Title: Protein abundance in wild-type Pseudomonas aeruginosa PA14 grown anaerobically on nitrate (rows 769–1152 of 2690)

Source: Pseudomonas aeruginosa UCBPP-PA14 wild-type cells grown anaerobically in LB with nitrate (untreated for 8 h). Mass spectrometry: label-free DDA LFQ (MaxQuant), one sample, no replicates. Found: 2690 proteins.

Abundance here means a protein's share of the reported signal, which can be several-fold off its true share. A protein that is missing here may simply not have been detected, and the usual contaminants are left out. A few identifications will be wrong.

769. cbrB Two-component response regulator CbrB  150 ppm
770. algB Two-component response regulator AlgB  150 ppm
771. aguA Agmatine deiminase  150 ppm
772. gnyA Alpha subunit of geranoyl-CoA carboxylase, GnyA  150 ppm
773. prfB Peptide chain release factor 2  150 ppm
774. PA14_23720 Putative translation initiation inhibitor  150 ppm
775. uvrB UvrABC system protein B  150 ppm
776. kynU Kynureninase  150 ppm
777. fliD Flagellar hook-associated protein 2  150 ppm
778. PA14_62020 Paraquat-inducible protein B-like protein  150 ppm
779. pilG Type IV pili response regulator PilG  150 ppm
780. fleN Flagellar synthesis regulator FleN  150 ppm
781. PA14_09550 Putative 3-carboxymuconate cyclase  150 ppm
782. pdxJ Pyridoxine 5'-phosphate synthase  150 ppm
783. ccoN Cytochrome-c oxidase  150 ppm
784. PA14_04380 Putative hydrolase  150 ppm
785. ibpA Putative small heat shock protein  150 ppm
786. ung Uracil-DNA glycosylase  150 ppm
787. mutT Putative pyrophosphohydrolase  150 ppm
788. PA14_61990 Chromosome partitioning protein ParA  150 ppm
789. uvrD DNA helicase  150 ppm
790. PA14_26560 Putative outer membrane protein  150 ppm
791. acsA Acetyl-coenzyme A synthetase  150 ppm
792. PA14_14220 Putative nucleoid-associated protein  150 ppm
793. PA14_05860 Putative long-chain acyl-CoA thioester hydrolase family protein  140 ppm
794. mnmA tRNA-specific 2-thiouridylase MnmA  140 ppm
795. purK N5-carboxyaminoimidazole ribonucleotide synthase  140 ppm
796. PA14_50570 Tetratricopeptide repeat protein  140 ppm
797. PA14_28340 Putative peroxidase  140 ppm
798. algU RNA polymerase sigma factor  140 ppm
799. purD Phosphoribosylamine--glycine ligase  140 ppm
800. nadE NH(3)-dependent NAD(+) synthetase  140 ppm
801. PA14_65520 Molecular chaperone  140 ppm
802. yigN Putative rhodanese-like domain protein  140 ppm
803. cheZ Protein phosphatase CheZ  140 ppm
804. PA14_27450 Putative universal stress protein  140 ppm
805. yjgR AAA domain-containing protein  140 ppm
806. leuC 3-isopropylmalate dehydratase large subunit  140 ppm
807. cobW Putative cobalamin biosynthesis protein cobW  140 ppm
808. PA14_51840 Probable cold-shock protein  140 ppm
809. PA14_13170 Probable metal transporting P-type ATPase  140 ppm
810. pheA Bifunctional chorismate mutase/prephenate dehydratase  140 ppm
811. PA14_43600 Putative thioesterase  140 ppm
812. PA14_24880 Putative lipoprotein  140 ppm
813. icsA Iron-binding protein IscA  140 ppm
814. metY Homocysteine synthase  140 ppm
815. glnE Bifunctional glutamine synthetase adenylyltransferase/adenylyl-removing enzyme  140 ppm
816. PA14_10730 AMP nucleosidase  140 ppm
817. PA14_60490 Putative cytochrome c  140 ppm
818. PA14_49440 Probable two-component response regulator  140 ppm
819. PA14_20080 Putative membrane protein  140 ppm
820. PA14_53500 OmpA-like domain-containing protein  130 ppm
821. yhiH Putative ATP-binding/permease fusion ABC transporter  130 ppm
822. dnaE DNA polymerase III subunit alpha  130 ppm
823. aruF Arginine/ornithine succinyltransferase AI subunit  130 ppm
824. PA14_57060 Peptide chain release factor RF-3  130 ppm
825. PA14_67540 Methyltransf_25 domain-containing protein  130 ppm
826. ilvI Acetolactate synthase  130 ppm
827. PA14_25490 Putative tolQ-type transport protein  130 ppm
828. zwf Glucose-6-phosphate 1-dehydrogenase  130 ppm
829. PA14_66690 Putative protease  130 ppm
830. htpX Protease HtpX  130 ppm
831. accB Biotin carboxyl carrier protein of acetyl-CoA carboxylase  130 ppm
832. gnyH Putative enoyl-CoA hydratase  130 ppm
833. PA14_50630 Lipoprotein  130 ppm
834. selD Selenide, water dikinase  130 ppm
835. PA14_57690 Z-ring associated protein G  130 ppm
836. mutS DNA mismatch repair protein MutS  130 ppm
837. leuD 3-isopropylmalate dehydratase small subunit  130 ppm
838. ydjA Putative NAD(P)H nitroreductase  130 ppm
839. PA14_53230 Probable oxidoreductase  130 ppm
840. PA14_21960 Putative ABC transporter, periplasmic substrate-binding protein  130 ppm
841. PA14_71570 Putative glucose-6-phosphate 1-epimerase  130 ppm
842. lepB Signal peptidase I  130 ppm
843. PA14_57970 Nucleotide-binding protein PA14_57970  130 ppm
844. minE Cell division topological specificity factor  130 ppm
845. PA14_53160 DSBA domain-containing protein  130 ppm
846. opgH Glucans biosynthesis glucosyltransferase H  130 ppm
847. PA14_11970 Putative 3-methyladenine DNA glycosylase  130 ppm
848. PA14_61290 Putative lipoprotein  130 ppm
849. ffh Signal recognition particle protein  130 ppm
850. hldD ADP-L-glycero-D-manno-heptose-6-epimerase  130 ppm
851. gltK Putative ATP-binding component of ABC transporter  130 ppm
852. ilvH Acetolactate synthase  120 ppm
853. mgtE Magnesium transporter MgtE  120 ppm
854. gcvP1 Glycine dehydrogenase (decarboxylating)  120 ppm
855. ycaC Putative hydrolase  120 ppm
856. ppiC2 Peptidyl-prolyl cis-trans isomerase C2  120 ppm
857. catD Putative hydrolase  120 ppm
858. pabB Aminodeoxychorismate synthase  120 ppm
859. PA14_16180 Flotillin family protein  120 ppm
860. PA14_01030 Type VI secretion system tube protein Hcp  120 ppm
861. PA14_63100 Putative ferredoxin  120 ppm
862. PA14_19920 Dihydrolipoamide acetyltransferase component of pyruvate dehydrogenase complex  120 ppm
863. PA14_61720 Tetratricopeptide repeat protein  120 ppm
864. srmB Putative ATP-dependent RNA helicase  120 ppm
865. ggt Glutathione hydrolase proenzyme  120 ppm
866. PA14_72840 Putative short chain dehydrogenase  120 ppm
867. PA14_51320 Putative beta-barrel assembly-enhancing protease  120 ppm
868. dhs Phospho-2-dehydro-3-deoxyheptonate aldolase  120 ppm
869. ponA DD-transpeptidase  120 ppm
870. ccmH Cytochrome c-type biogenesis protein  120 ppm
871. ispF 2-C-methyl-D-erythritol 2,4-cyclodiphosphate synthase  120 ppm
872. PA14_19310 Putative transmembrane protein  120 ppm
873. PA14_14270 Putative hydrolase, isochorismatase family  120 ppm
874. dhT Dihydropyrimidinase  120 ppm
875. fabF1 3-oxoacyl-[acyl-carrier-protein] synthase 2  120 ppm
876. pqsD 3-oxoacyl-[acyl-carrier-protein] synthase III  120 ppm
877. prfA Peptide chain release factor 1  120 ppm
878. leuB 3-isopropylmalate dehydrogenase  120 ppm
879. PA14_16910 DUF4340 domain-containing protein  120 ppm
880. PA14_19350 Putative peptidase or cellulase  120 ppm
881. mnmE tRNA modification GTPase MnmE  120 ppm
882. PA14_26350 Putative metallo-beta-lactamase family protein  120 ppm
883. PA14_13990 Putative amino acid ABC transporter  120 ppm
884. trx-1 Putative thioredoxin  120 ppm
885. speE Polyamine aminopropyltransferase  120 ppm
886. mnmG tRNA uridine 5-carboxymethylaminomethyl modification enzyme MnmG  120 ppm
887. mutL DNA mismatch repair protein MutL  120 ppm
888. orfL Putative group 1 glycosyl transferase  120 ppm
889. apeB Probable M18 family aminopeptidase 2  120 ppm
890. gcd Glucose dehydrogenase  120 ppm
891. yafV Putative amidohydrolase  110 ppm
892. ahpF Alkyl hydroperoxide reductase subunit F  110 ppm
893. PA14_54620 Probable aldehyde dehydrogenase  110 ppm
894. glgP Alpha-1,4 glucan phosphorylase  110 ppm
895. PA14_64050 Putative two-component response regulator  110 ppm
896. folX D-erythro-7,8-dihydroneopterin triphosphate epimerase  110 ppm
897. cmpX Putative cytoplasmic membrane protein  110 ppm
898. gltJ Putative permease of ABC transporter  110 ppm
899. csy2 CRISPR-associated protein Csy2  110 ppm
900. PA14_65795 Probable acetolactate synthase large subunit  110 ppm
901. dapD 2,3,4,5-tetrahydropyridine-2,6-dicarboxylate N-succinyltransferase  110 ppm
902. PA14_21010 Putative FAD-dependent monooxygenase  110 ppm
903. prfC Peptide chain release factor 3  110 ppm
904. pilP Type 4 fimbrial biogenesis protein PilP  110 ppm
905. PA14_22650 Putative ABC-type uncharacterized transport system  110 ppm
906. PA14_41690 Zn_protease domain-containing protein  110 ppm
907. sppA Putative peptidase  110 ppm
908. fur Ferric uptake regulation protein  110 ppm
909. yrbH Arabinose 5-phosphate isomerase  110 ppm
910. pyrB Aspartate carbamoyltransferase catalytic subunit  110 ppm
911. PA14_16840 Putative lipoprotein  110 ppm
912. PA14_28830 ATP-binding protein  110 ppm
913. PA14_25800 Putative transcriptional regulator, TetR family  110 ppm
914. PA14_36730 Maltokinase  110 ppm
915. exsD Uncharacterized protein  110 ppm
916. rsmG Ribosomal RNA small subunit methyltransferase G  110 ppm
917. PA14_24300 DUF1329 domain-containing protein  110 ppm
918. yfcG Probable glutathione S-transferase  110 ppm
919. lldA L-lactate dehydrogenase  110 ppm
920. pyrD Dihydroorotate dehydrogenase (quinone)  110 ppm
921. PA14_31690 Translocation and assembly module TamB C-terminal domain-containing protein  110 ppm
922. rbfA Ribosome-binding factor A  110 ppm
923. trpE Anthranilate synthase component 1  110 ppm
924. pilB Type 4 fimbrial biogenesis protein PilB  110 ppm
925. fliA RNA polymerase sigma factor FliA  110 ppm
926. creC Histidine kinase  110 ppm
927. PA14_55080 Exonuc_VII_L domain-containing protein  110 ppm
928. ribB 3,4-dihydroxy-2-butanone 4-phosphate synthase  110 ppm
929. trpC Indole-3-glycerol phosphate synthase  110 ppm
930. gpsA Glycerol-3-phosphate dehydrogenase [NAD(P)+]  110 ppm
931. PA14_66120 Spore protein YkvP/CgeB glycosyl transferase-like domain-containing protein  110 ppm
932. tatA Sec-independent protein translocase protein TatA  110 ppm
933. spuB Glutamine synthetase  110 ppm
934. orn Oligoribonuclease  110 ppm
935. fadA 3-ketoacyl-CoA thiolase  100 ppm
936. PA14_66580 Putative Type II secretory pathway protein  100 ppm
937. nuoA1 NADH-quinone oxidoreductase subunit A 1  100 ppm
938. dppF Di/tripeptide transport ATP-binding protein DppF  100 ppm
939. PA14_18590 UPF0246 protein PA14_18590  100 ppm
940. PA14_32890 Lipoprotein YgdI/YgdR-like SH3-like domain-containing protein  100 ppm
941. cysZ Sulfate transporter CysZ  100 ppm
942. trkA Trk system potassium uptake protein TrkA  100 ppm
943. PA14_30360 Putative anthranilate phosphoribosyltransferase  100 ppm
944. cysI Putative sulfite or nitrite reductas  100 ppm
945. PA14_72360 Inhibitor of vertebrate lysozyme  100 ppm
946. PA14_44780 Putative transcriptional regulator  100 ppm
947. fabI Enoyl-[acyl-carrier-protein] reductase  100 ppm
948. cysE Serine O-acetyltransferase  100 ppm
949. mtnA Methylthioribose-1-phosphate isomerase  100 ppm
950. aptA Beta-alanine--pyruvate transaminase  100 ppm
951. PA14_03270 ATP synthase  100 ppm
952. PA14_07430 Peptidase M60 domain-containing protein  100 ppm
953. PA14_03855 Probable periplasmic polyamine binding protein  100 ppm
954. PA14_16580 Flavohemoglobin expression-modulating QEGLA motif protein  100 ppm
955. PA14_72250 Putative metalloprotease  100 ppm
956. dppC Di/tripeptide transport system permease protein DppC  100 ppm
957. PA14_10700 Putative bacteriophytochrome  100 ppm
958. PA14_57930 Lipopolysaccharide export system ATP-binding protein LptB  100 ppm
959. yicC Putative alpha helix protein  99 ppm
960. nirE Uroporphyrinogen III methylase  99 ppm
961. panC Pantothenate synthetase  99 ppm
962. PA14_66190 Serine/threonine protein kinase  99 ppm
963. PA14_15870 Putative acetyltransferase  98 ppm
964. cycH Cytochrome c-type biogenesis protein  98 ppm
965. glgX Putative glycosyl hydrolase  98 ppm
966. prpD 2-methylcitrate dehydratase  98 ppm
967. dctP Putative C4-dicarboxylate-binding protein  98 ppm
968. hisA 1-(5-phosphoribosyl)-5-[(5-phosphoribosylamino)methylideneamino] imidazole-4-carboxamide isomerase  98 ppm
969. PA14_54630 Probable acyl-CoA dehydrogenase  98 ppm
970. pilU Twitching motility protein PilU  98 ppm
971. nadC Quinolinate phosphoribosyltransferase [decarboxylating]  98 ppm
972. PA14_70930 Putative long-chain acyl-CoA thioester hydrolase  97 ppm
973. yidC Membrane protein insertase YidC  97 ppm
974. deaD ATP-dependent RNA helicase DeaD  97 ppm
975. rnc Ribonuclease 3  97 ppm
976. yqjC Putative exported protein  97 ppm
977. PA14_42670 Putative membrane protein  97 ppm
978. coaD Phosphopantetheine adenylyltransferase  96 ppm
979. PA14_42820 Putative hydrolase, isochorismatase family  96 ppm
980. PA14_08460 Putative 2-nitropropane dioxygenase  96 ppm
981. eprS Putative serine protease  96 ppm
982. PA14_56810 Putative lemA-like protein  96 ppm
983. fimX Uncharacterized protein  96 ppm
984. PA14_64930 Putative ADP-ribose pyrophosphatase  96 ppm
985. PA14_49030 AAA_31 domain-containing protein  95 ppm
986. PA14_34670 Putative enzyme of the cupin superfamily  95 ppm
987. nrdG Putative radical-activating enzyme  94 ppm
988. ugpQ Putative phosphodiesterase  94 ppm
989. aotP Arginine/ornithine transport protein AotP  94 ppm
990. rpoN RNA polymerase sigma-54 factor  94 ppm
991. PA14_69340 Putative ATP-binding component of ABC transporter  94 ppm
992. PA14_13110 Probable medium-chain acyl-CoA ligase  94 ppm
993. PA14_47090 Serine protease  94 ppm
994. rlmE Ribosomal RNA large subunit methyltransferase E  94 ppm
995. omlA Outer membrane protein assembly factor BamE  93 ppm
996. coaE Dephospho-CoA kinase  93 ppm
997. tsp Periplasmic tail-specific protease  93 ppm
998. plsB Glycerol-3-phosphate acyltransferase  93 ppm
999. PA14_12980 Possible membrane protein  93 ppm
1000. trpB Tryptophan synthase beta chain  93 ppm
1001. PA14_58410 Putative outer membrane porin  93 ppm
1002. folD Bifunctional protein FolD  92 ppm
1003. cysG Siroheme synthase  92 ppm
1004. PA14_13690 Putative methyltransferase  92 ppm
1005. gnyL Hydroxymethylglutaryl-CoA lyase  92 ppm
1006. ppiA Peptidyl-prolyl cis-trans isomerase  92 ppm
1007. PA14_68510 Putative acyl-CoA dehydrogenase  91 ppm
1008. uup ATP-binding protein Uup  90 ppm
1009. PA14_10040 Amidase family protein  90 ppm
1010. ihfB Integration host factor subunit beta  90 ppm
1011. cysM Cysteine synthase  90 ppm
1012. fimL Pilin biosynthetic protein  90 ppm
1013. pilT Twitching motility protein PilT  90 ppm
1014. PA14_49480 ABC transporter domain-containing protein  89 ppm
1015. hisG ATP phosphoribosyltransferase  89 ppm
1016. mpl UDP-N-acetylmuramate--L-alanyl-gamma-D-glutamyl-meso-2,6-diaminoheptandioate ligase  89 ppm
1017. dcd dCTP deaminase  89 ppm
1018. adi Putative Orn/Arg/Lys decarboxylase  89 ppm
1019. PA14_04100 DUF4399 domain-containing protein  88 ppm
1020. pilO Type 4 fimbrial biogenesis protein PilO  88 ppm
1021. PA14_43290 Putative lipoprotein  88 ppm
1022. PA14_70790 Putative two-component response regulator  88 ppm
1023. PA14_25210 Probable S-methyl-5-thioinosine phosphorylase  88 ppm
1024. cysN Multifunctional fusion protein  88 ppm
1025. PA14_10770 Histidine kinase  87 ppm
1026. cstA Carbon starvation protein  87 ppm
1027. phzM Probable phenazine-specific methyltransferase  87 ppm
1028. PA14_26540 PBPb domain-containing protein  87 ppm
1029. PA14_56850 Putative lipoprotein  87 ppm
1030. zapE Cell division protein ZapE  87 ppm
1031. btuB Putative tonB-dependent receptor  87 ppm
1032. PA14_22660 ABC-type transporter, periplasmic component  86 ppm
1033. nudE Putative DP compound hydrolase  86 ppm
1034. PA14_10560 DUF934 domain-containing protein  86 ppm
1035. PA14_05230 Probable cystathionine gamma-lyase  85 ppm
1036. yjgP Lipopolysaccharide export system permease protein LptF  85 ppm
1037. PA14_70550 Putative epimerase  85 ppm
1038. fruR Catabolite repressor/activator  84 ppm
1039. PA14_27560 Putative ATPase  84 ppm
1040. PA14_26420 Putative TonB-dependent receptor  84 ppm
1041. hemH Ferrochelatase  84 ppm
1042. algW Probable periplasmic serine endoprotease DegP-like  84 ppm
1043. mtnC Enolase-phosphatase E1  83 ppm
1044. folP Dihydropteroate synthase  83 ppm
1045. hcpA Secreted protein Hcp  83 ppm
1046. cafA Cytoplasmic axial filament protein  83 ppm
1047. PA14_24740 Uncharacterized protein  83 ppm
1048. ywnB NAD(P)-bd_dom domain-containing protein  82 ppm
1049. PA14_40430 Putative O-Methyltransferase  82 ppm
1050. PA14_24600 Putative carboxypeptidase  82 ppm
1051. PA14_32950 Amidohydro_3 domain-containing protein  82 ppm
1052. PA14_50500 Acetyl-CoA carboxylase alpha subunit  82 ppm
1053. PA14_71840 Outer membrane assembly lipoprotein YfiO  82 ppm
1054. PA14_54490 HDOD domain-containing protein  82 ppm
1055. PA14_60410 CreA protein  82 ppm
1056. PA14_59845 DUF2845 domain-containing protein  81 ppm
1057. gmhA Phosphoheptose isomerase  81 ppm
1058. sseA 3-mercaptopyruvate sulfurtransferase  81 ppm
1059. mocA Putative oxidoreductase  81 ppm
1060. PA14_24990 LprI domain-containing protein  81 ppm
1061. slyA Putative transcriptional regulator, MarR family  81 ppm
1062. aroB 3-dehydroquinate synthase  80 ppm
1063. PA14_41730 ATP-grasp domain-containing protein  80 ppm
1064. nagZ Beta-hexosaminidase  80 ppm
1065. PA14_34330 Putative transmembrane protein  80 ppm
1066. pdhA Pyruvate dehydrogenase E1 component subunit alpha  80 ppm
1067. galU UTP--glucose-1-phosphate uridylyltransferase  80 ppm
1068. PA14_21900 Putative HAD-superfamily hydrolase  80 ppm
1069. yfdZ Putative aminotransferase  80 ppm
1070. PA14_56370 Putative amidase/protease  80 ppm
1071. PA14_07260 Methyltransf_11 domain-containing protein  80 ppm
1072. moxR Putative methanol dehydrogenase regulatory protein  79 ppm
1073. PA14_30730 Lipoprotein  79 ppm
1074. serB O-phosphoserine phosphohydrolase  79 ppm
1075. PA14_19380 Putative transcriptional regulator  78 ppm
1076. PA14_47490 Putative enzyme  78 ppm
1077. PA14_61360 Putative acetyltransferase  78 ppm
1078. PA14_68250 Probable two-component response regulator  78 ppm
1079. PA14_68000 Probable Fe(2+)-trafficking protein  78 ppm
1080. PA14_56730 Sacchrp_dh_NADP domain-containing protein  77 ppm
1081. PA14_57170 Histidine kinase  77 ppm
1082. PA14_68955 Probable FAD-dependent oxidoreductase  77 ppm
1083. pssA CDP-diacylglycerol--serine O-phosphatidyltransferase  76 ppm
1084. PA14_08500 Putative integral membrane protein  76 ppm
1085. hupA Putative DNA-binding protein HU family  76 ppm
1086. selA L-seryl-tRNA(Sec) selenium transferase  76 ppm
1087. pncB2 Nicotinate phosphoribosyltransferase  76 ppm
1088. PA14_25040 Universal stress protein  76 ppm
1089. PA14_63280 Putative transcriptional regulator  76 ppm
1090. PA14_58070 Putative tldD protein  75 ppm
1091. rsaL Regulatory protein RsaL  75 ppm
1092. PA14_54540 Tripartite tricarboxylate transporter substrate binding protein  75 ppm
1093. engB Probable GTP-binding protein EngB  75 ppm
1094. dsrE Putative sulfur reductase protein  75 ppm
1095. PA14_16360 Putative oxidase  75 ppm
1096. PA14_57040 DUF2470 domain-containing protein  75 ppm
1097. aspC Aminotransferase  75 ppm
1098. PA14_56550 Acyl-CoA dehydrogenase  75 ppm
1099. yciO Putative SUA5/yciO/yrdC family:Sua5/YciO/YrdC/YwlC protein family  74 ppm
1100. PA14_41930 Putative acetyltransferase  74 ppm
1101. PA14_62260 Cyclic nucleotide-binding domain-containing protein  74 ppm
1102. lldD L-lactate dehydrogenase  74 ppm
1103. PA14_13130 DUF1302 domain-containing protein  74 ppm
1104. waaC Lipopolysaccharide heptosyltransferase I  74 ppm
1105. vacJ Putative lipoprotein  74 ppm
1106. PA14_19730 Putative oxidoreductase, short-chain dehydrogenase/reductase family  74 ppm
1107. ccpR Cytochrome c551 peroxidase  74 ppm
1108. amrR Putative transcriptional regulator  74 ppm
1109. PA14_01020 Type VI secretion system contractile sheath large subunit  74 ppm
1110. smpB SsrA-binding protein  73 ppm
1111. ftsE Cell division ATP-binding protein FtsE  73 ppm
1112. PA14_57200 Putative glutathione S-transferase  73 ppm
1113. PA14_50930 Uncharacterized protein  73 ppm
1114. hrpA Putative ATP-dependent helicase  73 ppm
1115. dgt Probable deoxyguanosinetriphosphate triphosphohydrolase  73 ppm
1116. PA14_41130 Putative binding protein component of ABC transporter  73 ppm
1117. dppA5 Probable di/tripeptide-binding protein 5  73 ppm
1118. hisC1 Histidinol-phosphate aminotransferase  73 ppm
1119. yadF Carbonic anhydrase  73 ppm
1120. nosD Copper ABC transporter, periplasmic copper-binding protein  72 ppm
1121. PA14_50820 Probable esterase  72 ppm
1122. PA14_40070 Putative glutathione S-transferase  72 ppm
1123. secF Protein-export membrane protein SecF  72 ppm
1124. rlmG Ribosomal RNA large subunit methyltransferase G  71 ppm
1125. PA14_54340 DUF4845 domain-containing protein  71 ppm
1126. PA14_51980 Arsenate reductase  71 ppm
1127. fabH Beta-ketoacyl-[acyl-carrier-protein] synthase III  71 ppm
1128. PA14_26880 Putative transcriptional regulator, LysR family  71 ppm
1129. ftsK DNA translocase FtsK  70 ppm
1130. mioC Putative flavodoxin  70 ppm
1131. nqrA Na(+)-translocating NADH-quinone reductase subunit A  70 ppm
1132. rsfS Ribosomal silencing factor RsfS  70 ppm
1133. PA14_12160 Putative murein transglycosylase  70 ppm
1134. PA14_55200 Probable amidase  70 ppm
1135. PA14_42010 Putative glutamine amidotransferase  70 ppm
1136. PA14_71900 YjiS-like domain-containing protein  70 ppm
1137. PA14_22730 Histidine kinase  70 ppm
1138. nuoN NADH-quinone oxidoreductase subunit N  69 ppm
1139. PA14_17690 Putative glutamate synthase, large subunit  69 ppm
1140. pilR Two-component response regulator PilR  69 ppm
1141. cobO Corrinoid adenosyltransferase  69 ppm
1142. lepA Elongation factor 4  69 ppm
1143. betT Putative holine-glycine betaine transporter  69 ppm
1144. merP Periplasmic mercury ion-binding protein  69 ppm
1145. fnr-2 Ferredoxin--NADP reductase  69 ppm
1146. PA14_53110 Probable oxidoreductase  68 ppm
1147. ycgM Putative fumarylacetoacetate hydrolase family protein  68 ppm
1148. PA14_05890 Putative stomatin-like transmembrane protein  68 ppm
1149. ndh NADH dehydrogenase  68 ppm
1150. PA14_01110 Phage_base_V domain-containing protein  68 ppm
1151. PA14_12330 PhoH family protein  68 ppm
1152. aroC Chorismate synthase  68 ppm